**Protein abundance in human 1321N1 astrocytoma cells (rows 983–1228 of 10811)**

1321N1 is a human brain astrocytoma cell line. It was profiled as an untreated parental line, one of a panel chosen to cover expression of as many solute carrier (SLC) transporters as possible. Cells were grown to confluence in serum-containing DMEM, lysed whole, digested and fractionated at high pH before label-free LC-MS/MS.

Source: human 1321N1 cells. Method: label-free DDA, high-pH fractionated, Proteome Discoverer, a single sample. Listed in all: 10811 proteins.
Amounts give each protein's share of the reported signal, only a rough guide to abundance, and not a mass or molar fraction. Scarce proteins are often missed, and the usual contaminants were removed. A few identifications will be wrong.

983. LOXL3 – Lysyl oxidase homolog 3 | 190 ppm
984. SNX1 – Sorting nexin-1 | 190 ppm
985. PMPCA – Mitochondrial-processing peptidase subunit alpha | 190 ppm
986. SCAMP3 – Secretory carrier-associated membrane protein 3 | 190 ppm
987. SRSF11 – Serine/arginine-rich splicing factor 11 | 190 ppm
988. CTR9 – RNA polymerase-associated protein CTR9 homolog | 190 ppm
989. CHMP4B – Charged multivesicular body protein 4b | 190 ppm
990. DNAJC8 – DnaJ homolog subfamily C member 8 | 190 ppm
991. FERMT2 – Fermitin family homolog 2 | 190 ppm
992. TFAM – Transcription factor A, mitochondrial | 190 ppm
993. DNAJC13 – DnaJ homolog subfamily C member 13 | 190 ppm
994. CCAR1 – Cell division cycle and apoptosis regulator protein 1 | 190 ppm
995. EPHA2 – Ephrin type-A receptor 2 | 190 ppm
996. TARDBP – TAR DNA-binding protein 43 | 190 ppm
997. COPE – Coatomer subunit epsilon | 190 ppm
998. CBX3 – Chromobox protein homolog 3 | 190 ppm
999. RPA1 – Replication protein A 70 kDa DNA-binding subunit | 190 ppm
1000. SMU1 – WD40 repeat-containing protein SMU1 | 180 ppm
1001. XPO5 – Exportin-5 | 180 ppm
1002. RHOA – Transforming protein RhoA | 180 ppm
1003. RAE1 – mRNA export factor RAE1 | 180 ppm
1004. DDX39B – Spliceosome RNA helicase DDX39B | 180 ppm
1005. NUDT5 – ADP-sugar pyrophosphatase | 180 ppm
1006. AKAP9 – A-kinase anchor protein 9 | 180 ppm
1007. MAGOH – Protein mago nashi homolog | 180 ppm
1008. AHCTF1 – Protein ELYS | 180 ppm
1009. TBCD – Tubulin-specific chaperone D | 180 ppm
1010. SRP14 – Signal recognition particle 14 kDa protein | 180 ppm
1011. TXNRD1 – Thioredoxin reductase 1, cytoplasmic | 180 ppm
1012. IDH3B – Isocitrate dehydrogenase [NAD] subunit beta, mitochondrial | 180 ppm
1013. SNX5 – Sorting nexin-5 | 180 ppm
1014. NCLN – BOS complex subunit NCLN | 180 ppm
1015. CSNK2B – Casein kinase II subunit beta | 180 ppm
1016. SRP9 – Signal recognition particle 9 kDa protein | 180 ppm
1017. ARF4 – ADP-ribosylation factor 4 | 180 ppm
1018. PDLIM1 – PDZ and LIM domain protein 1 | 180 ppm
1019. PAPSS1 – Bifunctional 3'-phosphoadenosine 5'-phosphosulfate synthase 1 | 180 ppm
1020. PLCG1 – 1-phosphatidylinositol 4,5-bisphosphate phosphodiesterase gamma-1 | 180 ppm
1021. KLC1 – Kinesin light chain 1 | 180 ppm
1022. AKR1A1 – Aldo-keto reductase family 1 member A1 | 180 ppm
1023. SEC13 – Protein SEC13 homolog | 180 ppm
1024. OGDH – 2-oxoglutarate dehydrogenase complex component E1 | 180 ppm
1025. PTPN11 – Tyrosine-protein phosphatase non-receptor type 11 | 180 ppm
1026. PACSIN2 – Protein kinase C and casein kinase substrate in neurons protein 2 | 180 ppm
1027. ATP5PO – ATP synthase peripheral stalk subunit OSCP, mitochondrial | 180 ppm
1028. DNAJB1 – DnaJ homolog subfamily B member 1 | 180 ppm
1029. SLK – STE20-like serine/threonine-protein kinase | 180 ppm
1030. MDN1 – Midasin | 180 ppm
1031. TRIP6 – Thyroid receptor-interacting protein 6 | 180 ppm
1032. NOC3L – Nucleolar complex protein 3 homolog | 180 ppm
1033. DDX54 – ATP-dependent RNA helicase DDX54 | 180 ppm
1034. PSIP1 – PC4 and SFRS1-interacting protein | 180 ppm
1035. PNN – Pinin | 180 ppm
1036. SH3GL1 – Endophilin-A2 | 180 ppm
1037. PYGL – Glycogen phosphorylase, liver form | 180 ppm
1038. TSN – Translin | 180 ppm
1039. NOLC1 – Nucleolar and coiled-body phosphoprotein 1 | 180 ppm
1040. PDAP1 – 28 kDa heat- and acid-stable phosphoprotein | 180 ppm
1041. PCMT1 – Protein-L-isoaspartate(D-aspartate) O-methyltransferase | 180 ppm
1042. GTF3C1 – General transcription factor 3C polypeptide 1 | 180 ppm
1043. AIP – AH receptor-interacting protein | 180 ppm
1044. CLASP1 – CLIP-associating protein 1 | 180 ppm
1045. OTUB1 – Ubiquitin thioesterase OTUB1 | 180 ppm
1046. AKR7A2 – Aflatoxin B1 aldehyde reductase member 2 | 180 ppm
1047. LOX – Protein-lysine 6-oxidase | 180 ppm
1048. HK2 – Hexokinase-2 | 180 ppm
1049. PSMD14 – 26S proteasome non-ATPase regulatory subunit 14 | 170 ppm
1050. ITGA5 – Integrin alpha-5 | 170 ppm
1051. DDX24 – ATP-dependent RNA helicase DDX24 | 170 ppm
1052. PSMB7 – Proteasome subunit beta type-7 | 170 ppm
1053. SEC23IP – SEC23-interacting protein | 170 ppm
1054. ITGAV – Integrin alpha-V | 170 ppm
1055. RRS1 – Ribosome biogenesis regulatory protein homolog | 170 ppm
1056. PLCB3 – 1-phosphatidylinositol 4,5-bisphosphate phosphodiesterase beta-3 | 170 ppm
1057. SARNP – SAP domain-containing ribonucleoprotein | 170 ppm
1058. SGTA – Small glutamine-rich tetratricopeptide repeat-containing protein alpha | 170 ppm
1059. HSDL2 – Hydroxysteroid dehydrogenase-like protein 2 | 170 ppm
1060. RRP1 – Ribosomal RNA processing protein 1 homolog A | 170 ppm
1061. SMCHD1 – Structural maintenance of chromosomes flexible hinge domain-containing protein 1 | 170 ppm
1062. ELP1 – Elongator complex protein 1 | 170 ppm
1063. NUP88 – Nuclear pore complex protein Nup88 | 170 ppm
1064. RFC4 – Replication factor C subunit 4 | 170 ppm
1065. SWAP70 – Switch-associated protein 70 | 170 ppm
1066. PSMB2 – Proteasome subunit beta type-2 | 170 ppm
1067. RTRAF – RNA transcription, translation and transport factor protein | 170 ppm
1068. VTA1 – Vacuolar protein sorting-associated protein VTA1 homolog | 170 ppm
1069. ZYX – Zyxin | 170 ppm
1070. IDH3A – Isocitrate dehydrogenase [NAD] subunit alpha, mitochondrial | 170 ppm
1071. MYO6 – Unconventional myosin-VI | 170 ppm
1072. COPG2 – Coatomer subunit gamma-2 | 170 ppm
1073. LSS – Lanosterol synthase | 170 ppm
1074. ASCC3 – Activating signal cointegrator 1 complex subunit 3 | 170 ppm
1075. P3H2 – Prolyl 3-hydroxylase 2 | 170 ppm
1076. SCRN1 – Secernin-1 | 170 ppm
1077. MRPL12 – Large ribosomal subunit protein bL12m | 170 ppm
1078. RBM10 – RNA-binding protein 10 | 170 ppm
1079. PBRM1 – Protein polybromo-1 | 170 ppm
1080. PSMA2 – Proteasome subunit alpha type-2 | 170 ppm
1081. CSNK1A1 – Casein kinase I isoform alpha | 170 ppm
1082. CTTN – Src substrate cortactin | 170 ppm
1083. USP15 – Ubiquitin carboxyl-terminal hydrolase 15 | 170 ppm
1084. GNB2 – Guanine nucleotide-binding protein G(I)/G(S)/G(T) subunit beta-2 | 170 ppm
1085. UROD – Uroporphyrinogen decarboxylase | 170 ppm
1086. TOR1AIP1 – Torsin-1A-interacting protein 1 | 170 ppm
1087. ROCK2 – Rho-associated protein kinase 2 | 170 ppm
1088. ANXA11 – Annexin A11 | 170 ppm
1089. SCFD1 – Sec1 family domain-containing protein 1 | 170 ppm
1090. WDR3 – WD repeat-containing protein 3 | 170 ppm
1091. NUP155 – Nuclear pore complex protein Nup155 | 170 ppm
1092. PCYOX1 – Prenylcysteine oxidase 1 | 170 ppm
1093. PDS5A – Sister chromatid cohesion protein PDS5 homolog A | 170 ppm
1094. PFDN4 – Prefoldin subunit 4 | 170 ppm
1095. APRT – Adenine phosphoribosyltransferase | 170 ppm
1096. AP1B1 – AP-1 complex subunit beta-1 | 170 ppm
1097. THOC6 – THO complex subunit 6 | 160 ppm
1098. DDX3X – ATP-dependent RNA helicase DDX3X | 160 ppm
1099. ARPC5L – Actin-related protein 2/3 complex subunit 5-like protein | 160 ppm
1100. KIF22 – Kinesin-like protein KIF22 | 160 ppm
1101. METTL3 – N(6)-adenosine-methyltransferase catalytic subunit METTL3 | 160 ppm
1102. MCMBP – Mini-chromosome maintenance complex-binding protein | 160 ppm
1103. DENR – Density-regulated protein | 160 ppm
1104. ALDH1B1 – Aldehyde dehydrogenase X, mitochondrial | 160 ppm
1105. CIT – Citron Rho-interacting kinase | 160 ppm
1106. SOD2 – Superoxide dismutase [Mn], mitochondrial | 160 ppm
1107. UBA3 – NEDD8-activating enzyme E1 catalytic subunit | 160 ppm
1108. NPC1 – NPC intracellular cholesterol transporter 1 | 160 ppm
1109. DDX47 – Probable ATP-dependent RNA helicase DDX47 | 160 ppm
1110. CARS1 – Cysteine--tRNA ligase, cytoplasmic | 160 ppm
1111. PCM1 – Pericentriolar material 1 protein | 160 ppm
1112. DPP3 – Dipeptidyl peptidase 3 | 160 ppm
1113. PGP – Glycerol-3-phosphate phosphatase | 160 ppm
1114. GLUD1 – Glutamate dehydrogenase 1, mitochondrial | 160 ppm
1115. APEH – Acylamino-acid-releasing enzyme | 160 ppm
1116. BIRC6 – Dual E2 ubiquitin-conjugating enzyme/E3 ubiquitin-protein ligase BIRC6 | 160 ppm
1117. POLD1 – DNA polymerase delta catalytic subunit | 160 ppm
1118. CAPNS1 – Calpain small subunit 1 | 160 ppm
1119. PDXDC1 – Pyridoxal-dependent decarboxylase domain-containing protein 1 | 160 ppm
1120. PRKAR1A – cAMP-dependent protein kinase type I-alpha regulatory subunit | 160 ppm
1121. RAVER1 – Ribonucleoprotein PTB-binding 1 | 160 ppm
1122. KANK2 – KN motif and ankyrin repeat domain-containing protein 2 | 160 ppm
1123. WDHD1 – WD repeat and HMG-box DNA-binding protein 1 | 160 ppm
1124. ATP6V1A – V-type proton ATPase catalytic subunit A | 160 ppm
1125. GSTK1 – Glutathione S-transferase kappa 1 | 160 ppm
1126. ARHGEF1 – Rho guanine nucleotide exchange factor 1 | 160 ppm
1127. FANCI – Fanconi anemia group I protein | 160 ppm
1128. FLOT1 – Flotillin-1 | 160 ppm
1129. UBE2O – (E3-independent) E2 ubiquitin-conjugating enzyme | 160 ppm
1130. YKT6 – Synaptobrevin homolog YKT6 | 160 ppm
1131. CNN2 – Calponin-2 | 160 ppm
1132. FDPS – Farnesyl pyrophosphate synthase | 160 ppm
1133. YME1L1 – ATP-dependent zinc metalloprotease YME1L1 | 160 ppm
1134. ACP1 – Low molecular weight phosphotyrosine protein phosphatase | 160 ppm
1135. ITGA3 – Integrin alpha-3 | 160 ppm
1136. EIF3J – Eukaryotic translation initiation factor 3 subunit J | 160 ppm
1137. EPS8 – Epidermal growth factor receptor kinase substrate 8 | 160 ppm
1138. PSAP – Prosaposin | 160 ppm
1139. CHD1 – Chromodomain-helicase-DNA-binding protein 1 | 160 ppm
1140. PON2 – Serum paraoxonase/arylesterase 2 | 160 ppm
1141. THOC1 – THO complex subunit 1 | 160 ppm
1142. DYNC1LI2 – Cytoplasmic dynein 1 light intermediate chain 2 | 160 ppm
1143. POFUT1 – GDP-fucose protein O-fucosyltransferase 1 | 160 ppm
1144. MTX1 – Metaxin-1 | 160 ppm
1145. KIF2C – Kinesin-like protein KIF2C | 160 ppm
1146. UCK2 – Uridine-cytidine kinase 2 | 160 ppm
1147. SPEN – Msx2-interacting protein | 160 ppm
1148. ASPH – Aspartyl/asparaginyl beta-hydroxylase | 160 ppm
1149. RNF114 – E3 ubiquitin-protein ligase RNF114 | 150 ppm
1150. AKAP13 – A-kinase anchor protein 13 | 150 ppm
1151. ECHS1 – Enoyl-CoA hydratase, mitochondrial | 150 ppm
1152. TUBA1A – Tubulin alpha-1A chain | 150 ppm
1153. METAP2 – Methionine aminopeptidase 2 | 150 ppm
1154. DOK1 – Docking protein 1 | 150 ppm
1155. RCN1 – Reticulocalbin-1 | 150 ppm
1156. CSK – Tyrosine-protein kinase CSK | 150 ppm
1157. P4HA1 – Prolyl 4-hydroxylase subunit alpha-1 | 150 ppm
1158. RAP1GDS1 – Rap1 GTPase-GDP dissociation stimulator 1 | 150 ppm
1159. WBP11 – WW domain-binding protein 11 | 150 ppm
1160. PLXNB2 – Plexin-B2 | 150 ppm
1161. CNDP2 – Cytosolic non-specific dipeptidase | 150 ppm
1162. NPLOC4 – Nuclear protein localization protein 4 homolog | 150 ppm
1163. PTPA – Serine/threonine-protein phosphatase 2A activator | 150 ppm
1164. MAPK1 – Mitogen-activated protein kinase 1 | 150 ppm
1165. GNL3 – Guanine nucleotide-binding protein-like 3 | 150 ppm
1166. ASS1 – Argininosuccinate synthase | 150 ppm
1167. NCOA5 – Nuclear receptor coactivator 5 | 150 ppm
1168. CTSB – Cathepsin B | 150 ppm
1169. HPRT1 – Hypoxanthine-guanine phosphoribosyltransferase | 150 ppm
1170. RDX – Radixin | 150 ppm
1171. DARS2 – Aspartate--tRNA ligase, mitochondrial | 150 ppm
1172. SEC16A – Protein transport protein Sec16A | 150 ppm
1173. CNP – 2',3'-cyclic-nucleotide 3'-phosphodiesterase | 150 ppm
1174. MIF – Macrophage migration inhibitory factor | 150 ppm
1175. PLRG1 – Pleiotropic regulator 1 | 150 ppm
1176. SNRNP40 – U5 small nuclear ribonucleoprotein 40 kDa protein | 150 ppm
1177. PGM1 – Phosphoglucomutase-1 | 150 ppm
1178. GNAI2 – Guanine nucleotide-binding protein G(i) subunit alpha-2 | 150 ppm
1179. LRRFIP1 – Leucine-rich repeat flightless-interacting protein 1 | 150 ppm
1180. UPF2 – Regulator of nonsense transcripts 2 | 150 ppm
1181. SNU13 – NHP2-like protein 1 | 150 ppm
1182. ACAA2 – 3-ketoacyl-CoA thiolase, mitochondrial | 150 ppm
1183. SRSF3 – Serine/arginine-rich splicing factor 3 | 150 ppm
1184. DAP3 – Small ribosomal subunit protein mS29 | 150 ppm
1185. SERPINB5 – Serpin B5 | 150 ppm
1186. ELOB – Elongin-B | 150 ppm
1187. NIFK – MKI67 FHA domain-interacting nucleolar phosphoprotein | 150 ppm
1188. ARID1A – AT-rich interactive domain-containing protein 1A | 150 ppm
1189. SYMPK – Symplekin | 150 ppm
1190. RAB1A – Ras-related protein Rab-1A | 150 ppm
1191. LGALS3 – Galectin-3 | 150 ppm
1192. AGPS – Alkyldihydroxyacetonephosphate synthase, peroxisomal | 150 ppm
1193. CIAPIN1 – Anamorsin | 150 ppm
1194. ZNF598 – E3 ubiquitin-protein ligase ZNF598 | 150 ppm
1195. DAZAP1 – DAZ-associated protein 1 | 150 ppm
1196. CDK6 – Cyclin-dependent kinase 6 | 150 ppm
1197. MRPL9 – Large ribosomal subunit protein bL9m | 150 ppm
1198. FAF2 – FAS-associated factor 2 | 150 ppm
1199. PSME2 – Proteasome activator complex subunit 2 | 150 ppm
1200. FAM50A – Protein FAM50A | 150 ppm
1201. AFG3L2 – Mitochondrial inner membrane m-AAA protease component AFG3L2 | 150 ppm
1202. BAG3 – BAG family molecular chaperone regulator 3 | 150 ppm
1203. EIF2B1 – Translation initiation factor eIF2B subunit alpha | 150 ppm
1204. TNPO2 – Transportin-2 | 150 ppm
1205. RIF1 – Telomere-associated protein RIF1 | 150 ppm
1206. ARPC3 – Actin-related protein 2/3 complex subunit 3 | 150 ppm
1207. NAA10 – N-alpha-acetyltransferase 10 | 150 ppm
1208. CHP1 – Calcineurin B homologous protein 1 | 150 ppm
1209. GNPDA1 – Glucosamine-6-phosphate deaminase 1 | 150 ppm
1210. CSNK2A2 – Casein kinase II subunit alpha' | 150 ppm
1211. UBTF – Nucleolar transcription factor 1 | 150 ppm
1212. NCEH1 – Neutral cholesterol ester hydrolase 1 | 150 ppm
1213. RABGAP1 – Rab GTPase-activating protein 1 | 150 ppm
1214. GIGYF2 – GRB10-interacting GYF protein 2 | 150 ppm
1215. RNPS1 – RNA-binding protein with serine-rich domain 1 | 140 ppm
1216. UACA – Uveal autoantigen with coiled-coil domains and ankyrin repeats | 140 ppm
1217. CORO1B – Coronin-1B | 140 ppm
1218. LSG1 – Large subunit GTPase 1 homolog | 140 ppm
1219. THUMPD1 – THUMP domain-containing protein 1 | 140 ppm
1220. SMYD5 – Protein-lysine N-trimethyltransferase SMYD5 | 140 ppm
1221. GPATCH4 – G patch domain-containing protein 4 | 140 ppm
1222. SUGP2 – SURP and G-patch domain-containing protein 2 | 140 ppm
1223. SEH1L – Nucleoporin SEH1 | 140 ppm
1224. RNF40 – E3 ubiquitin-protein ligase BRE1B | 140 ppm
1225. PDCD10 – Programmed cell death protein 10 | 140 ppm
1226. TRRAP – Transformation/transcription domain-associated protein | 140 ppm
1227. HSPBP1 – Hsp70-binding protein 1 | 140 ppm
1228. CHCHD3 – MICOS complex subunit MIC19 | 140 ppm